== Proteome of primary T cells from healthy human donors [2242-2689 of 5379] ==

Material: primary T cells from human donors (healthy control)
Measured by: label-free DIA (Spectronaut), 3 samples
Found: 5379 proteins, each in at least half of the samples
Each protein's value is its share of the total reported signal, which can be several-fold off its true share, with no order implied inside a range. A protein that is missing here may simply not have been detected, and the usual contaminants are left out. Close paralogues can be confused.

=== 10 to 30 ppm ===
Gene,Protein name
ABCB8,Mitochondrial potassium channel ATP-binding subunit
ABRACL,Costars family protein ABRACL
ABRAXAS2,BRISC complex subunit Abraxas 2
ACAA1,"3-ketoacyl-CoA thiolase, peroxisomal"
ACBD3,Golgi resident protein GCP60
ACSL3,Fatty acid CoA ligase Acsl3
ACTN2,Alpha-actinin-2
AFDN,Afadin
AFG2A,ATPase family gene 2 protein homolog A
AGA,N(4)-(beta-N-acetylglucosaminyl)-L-asparaginase
AGL,Glycogen debranching enzyme
AGO1,Protein argonaute-1
AGO2,Protein argonaute-2
AGTRAP,Type-1 angiotensin II receptor-associated protein
AHCTF1,Protein ELYS
AIDA,"Axin interactor, dorsalization-associated protein"
AK4,"Adenylate kinase 4, mitochondrial"
AKAP8,A-kinase anchor protein 8
AKR1C3,Aldo-keto reductase family 1 member C3
ALG1,Chitobiosyldiphosphodolichol beta-mannosyltransferase
ANAPC1,Anaphase-promoting complex subunit 1
ANKFY1,Rabankyrin-5
ANKRD13A,Ankyrin repeat domain-containing protein 13A
AP1S1,AP-1 complex subunit sigma-1A
AP2A2,AP-2 complex subunit alpha-2
APOO,MICOS complex subunit MIC26
APPL1,DCC-interacting protein 13-alpha
ARHGAP35,Rho GTPase-activating protein 35
ARID1A,AT-rich interactive domain-containing protein 1A
ARL1,ADP-ribosylation factor-like protein 1
ARL2,ADP-ribosylation factor-like protein 2
ARL6IP6,ADP-ribosylation factor-like protein 6-interacting protein 6
ARPC1A,Actin-related protein 2/3 complex subunit 1A
ASCC3,Activating signal cointegrator 1 complex subunit 3
ASH2L,Set1/Ash2 histone methyltransferase complex subunit ASH2
ATAD2,ATPase family AAA domain-containing protein 2
ATG7,Ubiquitin-like modifier-activating enzyme ATG7
ATM,Serine-protein kinase ATM
ATP11B,Phospholipid-transporting ATPase IF
ATP6V0D1,V-type proton ATPase subunit d 1
ATP6V1D,V-type proton ATPase subunit D
ATP6V1F,V-type proton ATPase subunit F
ATPAF2,ATP synthase mitochondrial F1 complex assembly factor 2
BBX,HMG box transcription factor BBX
BCKDHB,"2-oxoisovalerate dehydrogenase subunit beta, mitochondrial"
BCL10,B-cell lymphoma/leukemia 10
BCR,Breakpoint cluster region protein
BDH1,"D-beta-hydroxybutyrate dehydrogenase, mitochondrial"
BDH2,Dehydrogenase/reductase SDR family member 6
BRD2,Bromodomain-containing protein 2
BRK1,Protein BRICK1
C1QC,Complement C1q subcomponent subunit C
C2CD5,C2 domain-containing protein 5
C9orf78,Splicing factor C9orf78
CA5B,"Carbonic anhydrase 5B, mitochondrial"
CAMK2G,Calcium/calmodulin-dependent protein kinase type II subunit gamma
CASP8,Caspase-8
CBL,E3 ubiquitin-protein ligase CBL
CCDC6,Coiled-coil domain-containing protein 6
CCDC86,Coiled-coil domain-containing protein 86
CCL3,C-C motif chemokine 3
CD2AP,CD2-associated protein
CD55,Complement decay-accelerating factor
CD9,CD9 antigen
CDC16,Cell division cycle protein 16 homolog
CDK6,Cyclin-dependent kinase 6
CDKN2AIP,CDKN2A-interacting protein
CENPC,Centromere protein C
CERT1,Ceramide transfer protein
CHAF1B,Chromatin assembly factor 1 subunit B
CHAMP1,Chromosome alignment-maintaining phosphoprotein 1
CHCHD4,Mitochondrial intermembrane space import and assembly protein 40
CHD1,Chromodomain-helicase-DNA-binding protein 1
CHMP6,Charged multivesicular body protein 6
CHMP7,Charged multivesicular body protein 7
CIAO2A,Cytosolic iron-sulfur assembly component 2A
CKS1B,Cyclin-dependent kinases regulatory subunit 1
CLASP1,CLIP-associating protein 1
CLNS1A,Methylosome subunit pICln
CMTR1,Cap-specific mRNA (nucleoside-2'-O-)-methyltransferase 1
CNOT3,CCR4-NOT transcription complex subunit 3
CNPY3,Protein canopy homolog 3
COPS7B,COP9 signalosome complex subunit 7b
COX7A2L,"Cytochrome c oxidase subunit 7A2-like, mitochondrial"
CPSF1,Cleavage and polyadenylation specificity factor subunit 1
CPSF2,Cleavage and polyadenylation specificity factor subunit 2
CPSF3,Cleavage and polyadenylation specificity factor subunit 3
CPT2,"Carnitine O-palmitoyltransferase 2, mitochondrial"
CRNKL1,Crooked neck-like protein 1
CSNK1A1,Casein kinase I isoform alpha
CSNK2A2,Casein kinase II subunit alpha'
CSTF1,Cleavage stimulation factor subunit 1
CUSTOS,Protein CUSTOS
CWF19L1,CWF19-like protein 1
CXorf38,Uncharacterized protein CXorf38
CYP51A1,Lanosterol 14-alpha demethylase
DAXX,Death domain-associated protein 6
DCAF1,DDB1- and CUL4-associated factor 1
DCAF13,DDB1- and CUL4-associated factor 13
DCTN3,Dynactin subunit 3
DCTPP1,dCTP pyrophosphatase 1
DCUN1D1,DCN1-like protein 1
DDAH2,Putative hydrolase DDAH2
DDX41,Probable ATP-dependent RNA helicase DDX41
DDX47,Probable ATP-dependent RNA helicase DDX47
DDX50,ATP-dependent RNA helicase DDX50
DDX54,ATP-dependent RNA helicase DDX54
DEFA1/DEFA3,Neutrophil defensin 1
DENND1C,DENN domain-containing protein 1C
DHCR24,Delta(24)-sterol reductase
DHCR7,7-dehydrocholesterol reductase
DHFR,Dihydrofolate reductase
DHX30,ATP-dependent RNA helicase DHX30
DNAJB6,DnaJ homolog subfamily B member 6
DNAJC17,DnaJ homolog subfamily C member 17
DNPH1,5-hydroxymethyl-dUMP N-hydrolase
DNTTIP2,Deoxynucleotidyltransferase terminal-interacting protein 2
DPF2,Zinc finger protein ubi-d4
DPYD,Dihydropyrimidine dehydrogenase [NADP(+)]
DYNC1LI2,Cytoplasmic dynein 1 light intermediate chain 2
EIF2B4,Translation initiation factor eIF2B subunit delta
EIF4E2,Eukaryotic translation initiation factor 4E type 2
ELAC2,Zinc phosphodiesterase ELAC protein 2
ELOVL1,Very long chain fatty acid elongase 1
EMC4,ER membrane protein complex subunit 4
ENOPH1,Enolase-phosphatase E1
EPN1,Epsin-1
ERI1,3'-5' exoribonuclease 1
EXOC4,Exocyst complex component 4
EXOC5,Exocyst complex component 5
EXOSC8,Exosome complex component RRP43
EXOSC9,Exosome complex component RRP45
EYA3,Protein phosphatase EYA3
FAHD2A,"Oxaloacetate tautomerase FAHD2A, mitochondrial"
FAM114A2,Protein FAM114A2
FAR2,Fatty acyl-CoA reductase 2
FBXL8,F-box/LRR-repeat protein 8
FBXO22,F-box only protein 22
FGD3,"FYVE, RhoGEF and PH domain-containing protein 3"
FHIP2A,FHF complex subunit HOOK interacting protein 2A
FLI1,Friend leukemia integration 1 transcription factor
FLYWCH2,FLYWCH family member 2
FOCAD,Focadhesin
GALNT2,Polypeptide N-acetylgalactosaminyltransferase 2
GALT,Galactose-1-phosphate uridylyltransferase
GATC,"Glutamyl-tRNA(Gln) amidotransferase subunit C, mitochondrial"
GIGYF2,GRB10-interacting GYF protein 2
GIT1,ARF GTPase-activating protein GIT1
GIT2,ARF GTPase-activating protein GIT2
GLA,Alpha-galactosidase A
GLB1,Beta-galactosidase
GLTP,Glycolipid transfer protein
GMDS,"GDP-mannose 4,6 dehydratase"
GMFB,Glia maturation factor beta
GNA13,Guanine nucleotide-binding protein subunit alpha-13
GNE,Bifunctional UDP-N-acetylglucosamine 2-epimerase/N-acetylmannosamine kinase
GOLGB1,Golgin subfamily B member 1
GPD1L,Glycerol-3-phosphate dehydrogenase 1-like protein
GRIPAP1,GRIP1-associated protein 1
GRSF1,G-rich sequence factor 1
GTF2B,Transcription initiation factor IIB
GTF3C5,General transcription factor 3C polypeptide 5
GYS1,"Glycogen [starch] synthase, muscle"
HECTD1,E3 ubiquitin-protein ligase HECTD1
HECTD3,E3 ubiquitin-protein ligase HECTD3
HIRIP3,HIRA-interacting protein 3
HLA-E,"HLA class I histocompatibility antigen, alpha chain E"
HOOK3,Protein Hook homolog 3
HS1BP3,HCLS1-binding protein 3
HSDL2,Hydroxysteroid dehydrogenase-like protein 2
HSPA13,Heat shock 70 kDa protein 13
HTRA2,"Serine protease HTRA2, mitochondrial"
ICAM1,Intercellular adhesion molecule 1
IGF2R,Cation-independent mannose-6-phosphate receptor
IKBKG,NF-kappa-B essential modulator
IKZF3,Zinc finger protein Aiolos
IL18R1,Interleukin-18 receptor 1
ILKAP,Integrin-linked kinase-associated serine/threonine phosphatase 2C
IMPDH1,Inosine-5'-monophosphate dehydrogenase 1
INPPL1,"Phosphatidylinositol 3,4,5-trisphosphate 5-phosphatase 2"
INTS3,Integrator complex subunit 3
ITGAX,Integrin alpha-X
ITK,Tyrosine-protein kinase ITK/TSK
ITM2A,Integral membrane protein 2A
ITPA,Inosine triphosphate pyrophosphatase
ITSN2,Intersectin-2
KIF22,Kinesin-like protein KIF22
KLHDC4,Kelch domain-containing protein 4
KRR1,KRR1 small subunit processome component homolog
LAMTOR3,Ragulator complex protein LAMTOR3
LEMD2,LEM domain-containing protein 2
LSM12,Protein LSM12
LSM7,U6 snRNA-associated Sm-like protein LSm7
LYPLA2,Acyl-protein thioesterase 2
MAEA,E3 ubiquitin-protein transferase MAEA
MAP1A,Microtubule-associated protein 1A
MAP1S,Microtubule-associated protein 1S
MAP2K3,Dual specificity mitogen-activated protein kinase kinase 3
MAP4K4,Mitogen-activated protein kinase kinase kinase kinase 4
MAVS,Mitochondrial antiviral-signaling protein
MCCC2,"Methylcrotonoyl-CoA carboxylase beta chain, mitochondrial"
MEA1,Male-enhanced antigen 1
MEMO1,Protein MEMO1
MIA2,Melanoma inhibitory activity protein 2
MIA3,Transport and Golgi organization protein 1 homolog
MORF4L2,Mortality factor 4-like protein 2
MPG,DNA-3-methyladenine glycosylase
MPST,3-mercaptopyruvate sulfurtransferase
MRPL11,Large ribosomal subunit protein uL11m
MRPL13,Large ribosomal subunit protein uL13m
MRPL19,Large ribosomal subunit protein bL19m
MRPL22,Large ribosomal subunit protein uL22m
MRPL37,Large ribosomal subunit protein mL37
MRPL41,Large ribosomal subunit protein mL41
MRPL46,Large ribosomal subunit protein mL46
MRPL47,Large ribosomal subunit protein uL29m
MRPL49,Large ribosomal subunit protein mL49
MRPL58,Large ribosomal subunit protein mL62
MRPL9,Large ribosomal subunit protein bL9m
MRPS18B,Small ribosomal subunit protein mS40
MRPS26,Small ribosomal subunit protein mS26
MRPS28,Small ribosomal subunit protein bS1m
MTFP1,Mitochondrial fission process protein 1
MTHFD1L,"Monofunctional C1-tetrahydrofolate synthase, mitochondrial"
MTMR1,Phosphatidylinositol-3-phosphate phosphatase MTMR1
MYD88,Myeloid differentiation primary response protein MyD88
MYO1C,Unconventional myosin-Ic
NACC1,Nucleus accumbens-associated protein 1
NAPG,Gamma-soluble NSF attachment protein
NAXE,NAD(P)H-hydrate epimerase
NBEAL2,Neurobeachin-like protein 2
NBN,Nibrin
NCAPG,Condensin complex subunit 3
NCF4,Neutrophil cytosol factor 4
NDC80,Kinetochore protein NDC80 homolog
NDUFAF3,NADH dehydrogenase [ubiquinone] 1 alpha subcomplex assembly factor 3
NDUFB8,"NADH dehydrogenase [ubiquinone] 1 beta subcomplex subunit 8, mitochondrial"
NDUFS4,"NADH dehydrogenase [ubiquinone] iron-sulfur protein 4, mitochondrial"
NDUFS5,NADH dehydrogenase [ubiquinone] iron-sulfur protein 5
NELFE,Negative elongation factor E
NENF,Neudesin
NFS1,Cysteine desulfurase
NFYC,Nuclear transcription factor Y subunit gamma
NHLRC2,NHL repeat-containing protein 2
NHP2,H/ACA ribonucleoprotein complex subunit 2
NIT2,Omega-amidase NIT2
NLE1,Notchless protein homolog 1
NLN,"Neurolysin, mitochondrial"
NOL11,Nucleolar protein 11
NOP14,Nucleolar protein 14
NPTN,Neuroplastin
NRF1,Nuclear respiratory factor 1
NUBP1,Cytosolic Fe-S cluster assembly factor NUBP1
NUDCD1,NudC domain-containing protein 1
NUF2,Kinetochore protein Nuf2
OARD1,ADP-ribose glycohydrolase OARD1
OCC1,Overexpressed in colon carcinoma 1 protein
OCIAD2,OCIA domain-containing protein 2
OGT,UDP-N-acetylglucosamine--peptide N-acetylglucosaminyltransferase 110 kDa subunit
P4HA1,Prolyl 4-hydroxylase subunit alpha-1
PAAF1,Proteasomal ATPase-associated factor 1
PACS1,Phosphofurin acidic cluster sorting protein 1
PAIP1,Polyadenylate-binding protein-interacting protein 1
PANK4,4'-phosphopantetheine phosphatase
PARP14,Protein mono-ADP-ribosyltransferase PARP14
PCF11,Pre-mRNA cleavage complex 2 protein Pcf11
PCYT2,Ethanolamine-phosphate cytidylyltransferase
PDCD11,Protein RRP5 homolog
PDXP,Chronophin
PEA15,Astrocytic phosphoprotein PEA-15
PELP1,"Proline-, glutamic acid- and leucine-rich protein 1"
PEPD,Xaa-Pro dipeptidase
PEX19,Peroxisomal biogenesis factor 19
PHIP,PH-interacting protein
PITPNA,Phosphatidylinositol transfer protein alpha isoform
PLEKHA2,Pleckstrin homology domain-containing family A member 2
PLRG1,Pleiotropic regulator 1
PNPLA6,Patatin-like phospholipase domain-containing protein 6
PNPO,Pyridoxine-5'-phosphate oxidase
POLD1,DNA polymerase delta catalytic subunit
POLR2G,DNA-directed RNA polymerase II subunit RPB7
POLR2L,"DNA-directed RNA polymerases I, II, and III subunit RPABC5"
PPAT,Amidophosphoribosyltransferase
PPIL4,Peptidyl-prolyl cis-trans isomerase-like 4
PPP2R1B,Serine/threonine-protein phosphatase 2A 65 kDa regulatory subunit A beta isoform
PPP4R1,Serine/threonine-protein phosphatase 4 regulatory subunit 1
PPP4R2,Serine/threonine-protein phosphatase 4 regulatory subunit 2
PRKAG1,5'-AMP-activated protein kinase subunit gamma-1
PRKCH,Protein kinase C eta type
PRKCQ,Protein kinase C theta type
PRKRA,Interferon-inducible double-stranded RNA-dependent protein kinase activator A
PRNP,Major prion protein
PRRC1,Protein PRRC1
PSD4,PH and SEC7 domain-containing protein 4
PSMG1,Proteasome assembly chaperone 1
PTER,N-acetyltaurine hydrolase
PTP4A2,Protein tyrosine phosphatase type IVA 2
PTPN18,Tyrosine-protein phosphatase non-receptor type 18
PTPN2,Tyrosine-protein phosphatase non-receptor type 2
PUM2,Pumilio homolog 2
PUM3,Pumilio homolog 3
PURB,Transcriptional regulator protein Pur-beta
QKI,KH domain-containing RNA-binding protein QKI
RAB11B,Ras-related protein Rab-11B
RAB24,Ras-related protein Rab-24
RAB4A,Ras-related protein Rab-4A
RABGAP1L,Rab GTPase-activating protein 1-like
RANBP9,Ran-binding protein 9
RBBP6,E3 ubiquitin-protein ligase RBBP6
RBBP9,Serine hydrolase RBBP9
RBCK1,RanBP-type and C3HC4-type zinc finger-containing protein 1
RBM27,RNA-binding protein 27
RBM28,RNA-binding protein 28
RBM34,RNA-binding protein 34
RBM4,RNA-binding protein 4
RBMS1,"RNA-binding motif, single-stranded-interacting protein 1"
RCN2,Reticulocalbin-2
RDH11,Retinol dehydrogenase 11
RDH13,Retinol dehydrogenase 13
REXO4,RNA exonuclease 4
RFC1,Replication factor C subunit 1
RFC5,Replication factor C subunit 5
RFT1,Man(5)GlcNAc(2)-PP-dolichol translocation protein RFT1
RFTN1,Raftlin
RHOT2,Mitochondrial Rho GTPase 2
RIC8A,Chaperone Ric-8A
RIPK1,Receptor-interacting serine/threonine-protein kinase 1
RNF40,E3 ubiquitin-protein ligase BRE1B
RPAP3,RNA polymerase II-associated protein 3
RPIA,Ribose-5-phosphate isomerase
RPS6KA1,Ribosomal protein S6 kinase alpha-1
RRP9,U3 small nucleolar RNA-interacting protein 2
RRS1,Ribosome biogenesis regulatory protein homolog
RSRC2,Arginine/serine-rich coiled-coil protein 2
RUFY1,RUN and FYVE domain-containing protein 1
RUSF1,RUS family member 1
SBF1,Myotubularin-related protein 5
SCAF11,Protein SCAF11
SCAF4,SR-related and CTD-associated factor 4
SDAD1,Protein SDA1 homolog
SDCBP,Syntenin-1
SEC11C,Signal peptidase complex catalytic subunit SEC11C
SEC24A,Protein transport protein Sec24A
SEH1L,Nucleoporin SEH1
SELENOF,Selenoprotein F
SELENOT,Thioredoxin reductase-like selenoprotein T
SEMA4D,Semaphorin-4D
SEPTIN8,Septin-8
SETD3,Actin-histidine N-methyltransferase
SFSWAP,"Splicing factor, suppressor of white-apricot homolog"
SIGMAR1,Sigma non-opioid intracellular receptor 1
SKAP2,Src kinase-associated phosphoprotein 2
SLC4A1AP,Kanadaptin
SLC4A2,Anion exchange protein 2
SLTM,SAFB-like transcription modulator
SNAPIN,SNARE-associated protein Snapin
SNRPF,Small nuclear ribonucleoprotein F
SNX12,Sorting nexin-12
SNX18,Sorting nexin-18
SP140,Nuclear body protein SP140
SP140L,Nuclear body protein SP140-like protein
SPAG7,Sperm-associated antigen 7
SPC24,Kinetochore protein Spc24
SPRYD4,SPRY domain-containing protein 4
SPTLC1,Serine palmitoyltransferase 1
SQSTM1,Sequestosome-1
SRGAP2,SLIT-ROBO Rho GTPase-activating protein 2
SRPRA,Signal recognition particle receptor subunit alpha
SRSF11,Serine/arginine-rich splicing factor 11
SSNA1,Microtubule nucleation factor SSNA1
STAU1,Double-stranded RNA-binding protein Staufen homolog 1
STAU2,Double-stranded RNA-binding protein Staufen homolog 2
STX7,Syntaxin-7
SUPT6H,Transcription elongation factor SPT6
SUPV3L1,"ATP-dependent RNA helicase SUPV3L1, mitochondrial"
SYAP1,Synapse-associated protein 1
SYNRG,Synergin gamma
SZRD1,SUZ RNA-binding domain-containing
TAB1,TGF-beta-activated kinase 1 and MAP3K7-binding protein 1
TACC1,Transforming acidic coiled-coil-containing protein 1
TACC3,Transforming acidic coiled-coil-containing protein 3
TAOK1,Serine/threonine-protein kinase TAO1
TAOK3,Serine/threonine-protein kinase TAO3
TBC1D10A,TBC1 domain family member 10A
TBCD,Tubulin-specific chaperone D
TBCE,Tubulin-specific chaperone E
TCAF2,TRPM8 channel-associated factor 2
THEM6,Protein THEM6
THOC2,THO complex subunit 2
THYN1,Thymocyte nuclear protein 1
TIGAR,"Fructose-2,6-bisphosphatase TIGAR"
TIMM10,Mitochondrial import inner membrane translocase subunit Tim10
TIMM13,Mitochondrial import inner membrane translocase subunit Tim13
TIMM50,Mitochondrial import inner membrane translocase subunit TIM50
TIPRL,TIP41-like protein
TLK1,Serine/threonine-protein kinase tousled-like 1
TM9SF4,Transmembrane 9 superfamily member 4
TMED4,Transmembrane emp24 domain-containing protein 4
TMEM214,Transmembrane protein 214
TMEM263,Transmembrane protein 263
TPD52,Tumor protein D52
TPM1,Tropomyosin alpha-1 chain
TPMT,Thiopurine S-methyltransferase
TRA2A,Transformer-2 protein homolog alpha
TRIM21,E3 ubiquitin-protein ligase TRIM21
TRIM65,E3 ubiquitin-protein ligase TRIM65
TRIP12,E3 ubiquitin-protein ligase TRIP12
TRIP13,Pachytene checkpoint protein 2 homolog
TRIP4,Activating signal cointegrator 1
TRNT1,"CCA tRNA nucleotidyltransferase 1, mitochondrial"
TRUB1,Pseudouridylate synthase TRUB1
TSPO,Translocator protein
TTC9C,Tetratricopeptide repeat protein 9C
TUBGCP3,Gamma-tubulin complex component 3
TUT7,Terminal uridylyltransferase 7
TWF1,Twinfilin-1
TXNIP,Thioredoxin-interacting protein
TYMS,Thymidylate synthase
UBE2D1/UBE2D4,Ubiquitin-conjugating enzyme E2 D1
UBE2S,Ubiquitin-conjugating enzyme E2 S
UBE3C,Ubiquitin-protein ligase E3C
UBIAD1,UbiA prenyltransferase domain-containing protein 1
UBL4A,Ubiquitin-like protein 4A
UTP14A,U3 small nucleolar RNA-associated protein 14 homolog A
UTP3,Something about silencing protein 10
VCPIP1,Deubiquitinating protein VCPIP1
VPS11,Vacuolar protein sorting-associated protein 11 homolog
VPS33B,Vacuolar protein sorting-associated protein 33B
WASH3P/WASH2P,Putative WAS protein family homolog 3
WASHC2A,WASH complex subunit 2A
WASHC4,WASH complex subunit 4
WDR11,WD repeat-containing protein 11
WDR12,Ribosome biogenesis protein WDR12
WDR26,WD repeat-containing protein 26
WDR33,pre-mRNA 3' end processing protein WDR33
WDR37,WD repeat-containing protein 37
WDR43,WD repeat-containing protein 43
WDR55,WD repeat-containing protein 55
WIPI2,WD repeat domain phosphoinositide-interacting protein 2
XPC,DNA repair protein complementing XP-C cells
XPO5,Exportin-5
XRN1,5'-3' exoribonuclease 1
YTHDF2,YTH domain-containing family protein 2
ZC3H14,Zinc finger CCCH domain-containing protein 14
ZC3HC1,Zinc finger C3HC-type protein 1
ZCCHC8,Zinc finger CCHC domain-containing protein 8
ZNF326,DBIRD complex subunit ZNF326
ZNF638,Zinc finger protein 638